Title: Homo sapiens HOMER1 Homer protein homolog 1

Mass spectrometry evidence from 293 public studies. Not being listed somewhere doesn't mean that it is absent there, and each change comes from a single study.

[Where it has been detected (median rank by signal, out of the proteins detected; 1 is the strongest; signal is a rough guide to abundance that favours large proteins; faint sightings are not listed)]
premotor cortex [#420 of 3700 (1 study)]
motor cortex [#530 of 3000 (1 study)]
cerebral cortex [#790 of 5500 (5 studies, 410 to 2000)]
middle temporal gyrus [#750 of 3200 (1 study)]
temporal cortex [#940 of 4800 (2 studies, 720 to 1200)]
dorsolateral prefrontal cortex [#730 of 2800 (1 study)]
sensorimotor cortex [#800 of 3200 (1 study)]
germinal vesicle oocytes [#1100 of 6000 (1 study)]
entorhinal cortex [#1100 of 4800 (1 study)]
perirhinal cortex [#1100 of 4900 (1 study)]
hippocampus [#1100 of 4100 (4 studies, 630 to 1400)]
white matter [#1500 of 6900 (1 study)]
frontal cortex [#1100 of 3500 (6 studies, 760 to 1600)]
temporal lobe [#1200 of 3800 (1 study)]
CA1 region of hippocampus [#1400 of 5300 (1 study)]
cardiac organoids [#1400 of 5000 (2 studies, 1200 to 1600)]
prefrontal cortex [#820 of 1600 (3 studies, 520 to 940)]
iPSC-derived cortical neurons [#1400 of 4600 (1 study)]
iPSC-derived cardiomyocytes [#1700 of 6300 (4 studies, 1000 to 2600)]
amygdala [#880 of 1700 (1 study)]
skeletal muscle fibers [#1000 of 2100 (6 studies, 720 to 1700)]
skeletal muscle [#1100 of 2600 (10 studies, middle half 980 to 1400)]
occipital cortex [#1400 of 3800 (1 study)]
heart left ventricle [#1600 of 4300 (4 studies, 1200 to 1700)]
parietal cortex [#1500 of 3700 (1 study)]
brain [#1700 of 4900 (4 studies, 880 to 3400)]
left ventricle [#1900 of 5000 (5 studies, 1600 to 3900)]
cortical organoids [#2000 of 5500 (2 studies, 1300 to 2700)]
BeWo b30 cells [#1700 of 4000 (1 study)]
type 2 skeletal muscle fibers [#1200 of 1900 (1 study)]
heart [#1900 of 4300 (2 studies, 1500 to 2200)]
GSC456 glioblastoma stem cells [#2400 of 7000 (1 study)]
Ewing sarcoma cells [#2500 of 7300 (1 study)]
soleus muscle [#1700 of 3600 (1 study)]
interventricular septum [#2200 of 5400 (1 study)]
OVCAR-8 cells [#2300 of 6000 (1 study)]
iPSC-derived dopaminergic neurons [#2800 of 8800 (1 study)]
LP-1 cells [#2800 of 8100 (1 study)]
cancer cell lines [#2700 of 7300 (1 study)]
olfactory bulb [#1700 of 2700 (1 study)]
blastocyst [#2400 of 5800 (1 study)]
NALM-6 cells [#2900 of 8100 (1 study)]
right atrium [#2400 of 5200 (2 studies, 2300 to 2400)]
left atrium [#2400 of 5300 (1 study)]
MDA-MB-468 cells [#3500 of 11000 (1 study)]
hESC-derived organoids [#2900 of 7200 (1 study)]
myocardium [#1800 of 2800 (1 study)]
OPM-2 cells [#3100 of 8100 (1 study)]
KBM-7 cells [#3000 of 7500 (1 study)]
RCC4 cells [#2900 of 6300 (1 study)]
Ishikawa cells [#3100 of 6800 (1 study)]
cerebellum [#2300 of 3800 (2 studies, 2300 to 2400)]
Flp-In 293 cells [#3300 of 7700 (1 study)]
Flp-In T-REx 293 cells [#3500 of 8300 (1 study)]
embryonic stem cells [#3300 of 7200 (5 studies, 3000 to 3800)]
iPSC-derived neurons [#3200 of 6900 (5 studies, 2000 to 5000)]
dentate gyrus [#2700 of 4900 (1 study)]
induced pluripotent stem cells [#3400 of 7800 (12 studies, middle half 3000 to 4100)]
glioblastoma tumor [#2200 of 3100 (1 study)]
SUM159PT cells [#3000 of 5500 (1 study)]
cerebral organoids [#3300 of 6500 (4 studies, 2600 to 4600)]
induced neurons [#3600 of 7600 (3 studies, 3200 to 3800)]
Caco-2 cells (Homo sapiens with Severe acute respiratory syndrome coronavirus 2) [#3600 of 7400 (1 study)]
A431 cells [#3700 of 8000 (2 studies, 3400 to 4000)]
143B cells [#2800 of 4500 (1 study)]
iPSC-derived neuronal cells [#3700 of 7600 (1 study)]
HEK293T cells [#3600 of 7200 (19 studies, middle half 2900 to 4000)]
right atrial appendage [#2700 of 3900 (1 study)]
COR-L24 cells [#4000 of 8500 (1 study)]
induced hepatocytes [#3400 of 5900 (1 study)]
THP-1 macrophages [#3700 of 7100 (1 study)]
stem cell-derived cerebral organoids [#3300 of 5600 (1 study)]
HCT116 cells [#4000 of 8100 (8 studies, middle half 3700 to 5300)]
LS180 cells [#4700 of 11000 (1 study)]
K562 cells [#3800 of 7300 (11 studies, middle half 3500 to 4800)]
H9 embryonic stem cells [#3000 of 4600 (1 study)]
THP-1 macrophages (Homo sapiens with Vaccinia virus) [#3800 of 7200 (1 study)]
lentoid bodies [#4200 of 8700 (1 study)]
foreskin fibroblasts [#4300 of 9000 (1 study)]
SK-MEL-28 cells [#4700 of 11000 (1 study)]
Calu-3 cells [#4000 of 7400 (2 studies, 3300 to 4800)]
Jurkat cells [#4100 of 7600 (6 studies, 940 to 5000)]
lymphoma cell lines [#4500 of 9100 (1 study)]
KM12 cells [#3900 of 6700 (1 study)]
HAP1 cells [#4200 of 8100 (4 studies, 3600 to 5300)]
Calu-3 cells (Homo sapiens with Severe acute respiratory syndrome coronavirus 2) [#4100 of 7400 (3 studies, 3300 to 4900)]
BT-20 cells [#4300 of 8100 (1 study)]
MOLT-4 cells [#3600 of 5600 (2 studies, 2900 to 4200)]
embryoid bodies [#3300 of 4700 (1 study)]
SKM-1 cells [#3700 of 6000 (1 study)]
Ramos cells [#4000 of 6800 (1 study)]
Caco-2 cells [#4100 of 7100 (2 studies, 3500 to 4700)]
MCF-7 cells [#4300 of 7800 (9 studies, middle half 3800 to 4700)]
LNCaP AI cells [#4000 of 6700 (1 study)]
SW480 cells [#4500 of 8500 (3 studies, 4400 to 5900)]
SW620 cells [#4400 of 7900 (1 study)]
skin organoid epidermis [#4100 of 7100 (1 study)]
telencephalic organoids [#3800 of 5900 (1 study)]
SH-SY5Y cells [#4700 of 9000 (6 studies, 2600 to 6000)]
HEK293 cells [#4300 of 7300 (21 studies, middle half 3800 to 4800)]
MEL202 R625G-DEG cells [#4400 of 7900 (1 study)]
urothelial cells [#4300 of 7500 (1 study)]
urothelial cells (Homo sapiens with BK polyomavirus) [#4400 of 7500 (1 study)]
neural progenitor cells [#4400 of 7500 (2 studies, 4200 to 4500)]
neurons [#3800 of 5800 (1 study)]
KG-1 cells [#3900 of 6000 (1 study)]
organotypic epidermis [#4200 of 6700 (1 study)]
293T cells [#4400 of 7600 (1 study)]
Huh7 cells [#4900 of 9000 (4 studies, 4600 to 5100)]
PC-3 cells [#4900 of 9000 (1 study)]
HEK293 Flp-In cells [#4700 of 8400 (1 study)]
T47D cells [#3900 of 5800 (2 studies, 3200 to 4700)]
AML cells [#4000 of 6200 (2 studies, 3700 to 4400)]
prostate cancer cells [#5000 of 9600 (1 study)]
A2780 cells [#4500 of 7600 (2 studies, 4400 to 4600)]
renal proximal tubular epithelial cells (Homo sapiens with BK polyomavirus) [#4500 of 7500 (1 study)]
NCI-H1568 cells [#4400 of 7200 (1 study)]
EOL-1 cells [#4000 of 5900 (1 study)]
DAOY cells [#4300 of 7000 (1 study)]
HEL92.1.7 cells [#4000 of 5800 (1 study)]
293T cells (Homo sapiens with Severe acute respiratory syndrome coronavirus 2) [#4500 of 7600 (1 study)]
OVCAR-3 cells [#4800 of 8700 (2 studies, 4700 to 5000)]
granulosa cells [#3900 of 5700 (1 study)]
DLD-1 cells [#4900 of 8900 (3 studies, 2200 to 5100)]
LNCaP cells [#4600 of 7600 (2 studies, 3400 to 5800)]
MIA PaCa-2 cells [#4400 of 7000 (1 study)]
SNU-C5 cells (Homo sapiens with Escherichia coli) [#5100 of 9100 (1 study)]
iPSC-derived neural cells [#4900 of 8300 (1 study)]
Kasumi-1 cells [#4100 of 5900 (1 study)]
Huh7 cells (Homo sapiens with Severe acute respiratory syndrome coronavirus 2) [#4600 of 7600 (1 study)]
renal proximal tubular epithelial cells [#4600 of 7500 (1 study)]
SEM cells [#4800 of 8100 (1 study)]
SNU-C5 cells [#4800 of 8000 (1 study)]
midbrain organoids [#4300 of 6300 (1 study)]
iPSC-derived cardiac cells [#4500 of 6800 (1 study)]
D283 Med cells [#5300 of 9600 (1 study)]
PEO1 cells [#4300 of 6300 (1 study)]
HT-29 cells [#5000 of 8300 (4 studies, 1800 to 5600)]
OV81.2 cells [#4600 of 7200 (1 study)]
U2OS cells [#4900 of 7800 (6 studies, 2900 to 5500)]
KM12SM cells [#4500 of 6700 (1 study)]
SaOS-2 cells [#4600 of 7000 (1 study)]
PANC-1 cells [#5200 of 8600 (1 study)]
OECM-1 cells [#4600 of 6700 (1 study)]
MAST109 cells [#5200 of 8700 (1 study)]
A375 cells [#5100 of 8000 (4 studies, 1700 to 5500)]
iPSC-derived midbrain progenitor cells [#4600 of 6700 (1 study)]
trophectoderm-like cells [#5300 of 8600 (1 study)]
HMy2.C1R cells [#5000 of 7700 (1 study)]
GP2d cells [#4700 of 6700 (1 study)]
HepG2 cells [#5200 of 8200 (6 studies, 2900 to 6300)]
RC-K8 cells [#5100 of 7800 (1 study)]
cultured cancer cells [#5300 of 8300 (1 study)]
T-REx-293 cells [#5500 of 8900 (1 study)]
PSN1 cells [#5500 of 8900 (1 study)]
KCNR cells [#5500 of 8700 (1 study)]
osteosarcoma cells [#5000 of 7100 (1 study)]
Mast97 cells [#5500 of 8700 (1 study)]
A549 cells [#5500 of 8600 (4 studies, 4600 to 6000)]
MD55A3 cells [#5300 of 7700 (1 study)]
Merkel cell carcinoma xenograft tumor (Homo sapiens with Mus musculus) [#6200 of 11000 (1 study)]
iPSC-derived astrocytes (Homo sapiens with JC polyomavirus) [#5300 of 7600 (1 study)]
HT-1080 cells [#5700 of 8900 (1 study)]
IMR-90 cells [#5800 of 8500 (1 study)]
MDA-MB-231 cells [#6200 of 9500 (2 studies, 5800 to 6500)]
JJN-3 cells [#5900 of 8400 (1 study)]
1321N1 cells [#7000 of 11000 (1 study)]

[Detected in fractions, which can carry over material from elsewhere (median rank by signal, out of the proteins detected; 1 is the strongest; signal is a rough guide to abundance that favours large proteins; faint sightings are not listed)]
brain, sarkosyl-insoluble fraction [#220 of 2500 (1 study)]
hippocampus, lysis buffer extract [#520 of 4300 (1 study)]
K562 cells, lysosomes [#500 of 3700 (1 study)]
angular gyrus, sarkosyl-insoluble fraction [#1000 of 7500 (1 study)]
hippocampus, RIPA buffer extract [#770 of 4200 (1 study)]
cerebral cortex, synaptoneurosomes [#970 of 5400 (1 study)]
angular gyrus, Sarkosyl-soluble fraction [#870 of 4000 (1 study)]
cerebral cortex, microvessels [#1300 of 6100 (1 study)]

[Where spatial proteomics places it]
nucleus (UniProt gives cytoplasm and postsynaptic density) [NCI-H1975 cells]

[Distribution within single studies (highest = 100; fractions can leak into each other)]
endometrium cancer cell lines 100, bone cancer cell lines 62, ovary cancer cell lines 59, esophagus cancer cell lines 55, down to thyroid cancer cells 23
embryoid bodies 100, embryonic stem cells 94, foreskin fibroblasts 58
ALL-SIL cells 100, KARPAS-45 cells 97, CCRF-CEM cells 76, 697 cells 76, down to HPB-ALL cells 14
COR-L24 cells 100, SU.86.86 cells 26, TT cells 19, KYSE-270 cells 11
SNU-182 cells 100, Huh7 cells 56, HuH-6 cells 49, HepG2 cells 42, down to HLE cells 4
A431 cells 100, Jurkat cells 61, K562 cells 35, SK-MEL-147 cells 29, down to SK-MEL-2 cells 10
SNU-182 cells 100, Huh7 cells 56, Huh-6 cells 49, HepG2 cells 42, down to PH5CH-LTm cells 3
fractions of neural stem cells: nucleus 100, whole 53, cytosol 50
fractions of HEK293T cells: whole 100, microsomes 57, REEP5-positive ER membrane vesicles 43

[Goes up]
extracellular vesicles isolated from human amniotic fluid | term vs second trimester gestation | 2.4× (n=6)
primary B cells isolated from human peripheral blood and cultured | EBV infection (2 days) vs uninfected | 2.2× (n=3)
primary B cells isolated from human peripheral blood and cultured | EBV infection (4 days) vs uninfected | 2.6× (n=3)
primary B cells isolated from human peripheral blood and cultured | EBV infection (7 days) vs uninfected | 2.5× (n=3)
primary B cells isolated from human peripheral blood and cultured | EBV infection (14 days) vs uninfected | 2.6× (n=3)
primary B cells isolated from human peripheral blood and cultured | EBV infection (28 days) vs uninfected | 2× (n=3)
human cerebral organoids derived from stem cells | day 70 vs day 0 of differentiation | 1.4× (n=4)
human cerebral organoids derived from stem cells | day 120 vs day 0 of differentiation | 1.6× (n=4)
10-week cortical organoids differentiated from human induced pluripotent stem cells vs human induced pluripotent stem cells (UCLiOO017-A-1 line) | cortical organoids (IDMA medium) vs undifferentiated iPSCs | 3.9× (n=3)
10-week cortical organoids differentiated from human induced pluripotent stem cells vs human induced pluripotent stem cells (UCLiOO017-A-1 line) | cortical organoids (BrainPhys medium) vs undifferentiated iPSCs | 1.7× (n=3)
human neural stem cells differentiated in culture for 14 days vs human neural stem cells in culture | 14 days of differentiation (PBS) vs undifferentiated | 1.6× (n=3)
human induced pluripotent stem cells 201B7 vs human dermal fibroblasts HDF1388 in culture | iPSC 201B7 vs parental dermal fibroblasts | 3.7× (n=3)
human iPSC-derived cardiomyocytes | day 60 vs day 5 of maturation, wild type | 5.7× (n=3)
lysosomes isolated by Lyso-IP from human K562 CRISPRi cells (total lysosomal extract) | MYLIP knockdown vs non-targeting control | 1.5× (n=3)
immortalized human KM155C25 skeletal muscle satellite cells | differentiation day 3 (72 h) vs proliferating myoblasts (day -1) | 1.9× (n=3)
immortalized human KM155C25 skeletal muscle satellite cells | differentiation day 4 (96 h) vs proliferating myoblasts (day -1) | 2.6× (n=3)
human MCF-7 breast cancer cells | FGF2 (24 h) vs control | 2.8× (n=3)
human MCF-7 breast cancer cells | FGF4 (24 h) vs control | 2.7× (n=3)
monocyte-derived myeloid cells from healthy human blood donors | CAF-induced MDSC vs immature dendritic cells | quantified only in CAF-induced MDSC (n=3)
primary human myotubes differentiated in culture from skeletal muscle myoblasts in serum-free medium | IGF1 supplementation vs none, day 5 of differentiation | 3× (n=4)
primary human myotubes differentiated in culture from skeletal muscle myoblasts in serum-free medium | IGF1 supplementation vs none, day 10 of differentiation | 2.2× (n=4)
primary human myotubes differentiated in culture from skeletal muscle myoblasts in serum-free medium | day 10 vs day 1 of differentiation, with IGF1 | 3.6× (n=4)
in vitro differentiated human SGBS adipocytes | 10 µM TBBPA vs DMSO (4 days) | 1.6× (n=4)
in vitro differentiated human SGBS adipocytes | 10 µM TBBPS vs DMSO (4 days) | 1.6× (n=4)
intact dorsal forebrain-enriched telencephalic organoids grown from human H9 embryonic stem cells | day 90 vs day 60 | 1.5× (n=3)

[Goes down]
surgically resected breast tissue from patients with triple-negative breast cancer | triple-negative breast tumor vs matched adjacent non-tumor tissue | 2.1× (n=9)
brain microvessels isolated from post-mortem human cortex | development group (neonates and infants) vs children and adults | 2.5× (n=10)
human H9 embryonic stem cells grown on Matrigel after passage on mouse feeder fibroblasts | DAP5 shRNA knockdown vs non-targeting shRNA | 1.8× (n=4)
human HEK293T cells | chronic heat stress 39 °C for 1 day vs 37 °C, wild type | 1.5× (n=3)
H9 human embryonic stem cells differentiating into induced neurons by NGN2 induction | day 8 vs day 0 of neuronal differentiation | 1.5× (n=2)
human iPSC-derived endothelial cells vs human induced pluripotent stem cells | iPSC-derived endothelial cells (day 21) vs undifferentiated iPSCs | 4.7× (n=3)
human NGN3-inducible iPSC-derived neurons (NGN3m line) differentiated in culture | day 3 vs day 0 of doxycycline-induced NGN3 differentiation | 1.6× (n=3)
human NGN3-inducible iPSC-derived neurons (NGN3m line) differentiated in culture | day 5 vs day 0 of doxycycline-induced NGN3 differentiation | 1.8× (n=3)
human Ff-I01 iPSCs differentiated into hepatocyte-like cells in 2D culture | day 4 of differentiation vs day 0 iPSCs | 1.4× (n=2)
human Ff-I01 iPSCs differentiated into hepatocyte-like cells in 2D culture | day 7 of differentiation vs day 0 iPSCs | 1.8× (n=3)
human Ff-I01 iPSCs differentiated into hepatocyte-like cells in 2D culture | day 9 of differentiation vs day 0 iPSCs | 1.5× (n=3)
human Ff-I01 iPSCs differentiated into hepatocyte-like cells in 2D culture | day 11 of differentiation vs day 0 iPSCs | 1.6× (n=3); this study has 3 more such comparisons
lysosomes isolated by Lyso-IP from human K562 CRISPRi cells (total lysosomal extract) | ATP6V1E1 knockdown vs non-targeting control | 1.7× (n=3)
human MCF7 breast cancer cells | long-term estrogen-deprived (LTED) cells in their own estrogen-free medium vs parental cells in normal medium | 1.7× (n=3)
human MCF7 breast cancer cells | long-term estrogen deprivation vs parental regular medium | 1.8× (n=3)
human PC3 prostate cancer cells vs human RWPE-1 benign prostate epithelial cells | PC3 prostate cancer cells vs benign RWPE-1 cells, both in MEM | 1.6× (n=3)
human ReNcell neural stem cells differentiated into neurons | day 3 vs day 0 of neuronal induction, 2D culture | 1.7× (n=2)
human ReNcell neural stem cells differentiated into neurons | day 8 vs day 0 of neuronal induction, 2D culture | 1.7× (n=2)
human ReNcell neural stem cells differentiated into neurons | day 18 vs day 0 of neuronal induction, 3D culture | 1.5× (n=2)
laser-microdissected grey matter of temporal cortex from human post-mortem brain | semantic dementia vs non-demented controls | 1.7× (n=22)
tissue-engineered human veins | reconditioning with whole blood vs decellularized | 1.3× (n=15)

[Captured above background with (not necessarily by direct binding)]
glutathione-Sepharose pull-downs from human 293T cell lysate | GST-Spike tail (1237-1273) pull-down vs GST alone | quantified only in Full tail (n=3)
endogenous immunopurifications from human HEK293A cells | YAP1 antibody IP in parental cells vs YAP1 antibody IP in YAP1 knockout cells | 5× (n=3)
lysosome immunoprecipitations from human 293T cells expressing tagged TMEM192 | TMEM192-3xHA vs TMEM192-2xFLAG IP, in parental cells | quantified only in PAR HA LysoIP (n=4)

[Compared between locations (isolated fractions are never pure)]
Homo sapiens A549 cells | late vs early endosomes, infected without amphotericin B | 3.3× lower (n=3)
cortical brain tissue of healthy adult humans | isolated cerebral vessels vs bulk cortical tissue | 4.5× lower (n=4)
Homo sapiens | foreskin fibroblasts vs H9 embryonic stem cells | 1.6× lower (n=3)
Homo sapiens | foreskin fibroblasts vs HS980 embryonic stem cells | 1.5× lower (n=3)
human HEK293T cells expressing cleavable epitope-tagged REEP5 | microsomes vs cell lysate | 1.8× lower (n=3)
Homo sapiens | HT-29 cells vs iPSCs | 1.5× lower (n=3)
extracellular vesicles from conditioned medium of human Jurkat cells | 100,000 g pellet vs 10,000 g pellet | 2.6× higher (n=3)
human neural stem cells | nucleus vs whole cell input | 1.8× higher (n=4)
human neural stem cells | nucleus vs cytosol | 1.9× higher (n=4)
Homo sapiens | RKO cells vs iPSCs | 3.2× lower (n=3)
laser-microdissected formalin-fixed post-mortem human brain tissue | white matter vs cortex in control brain | 54× lower (n=3)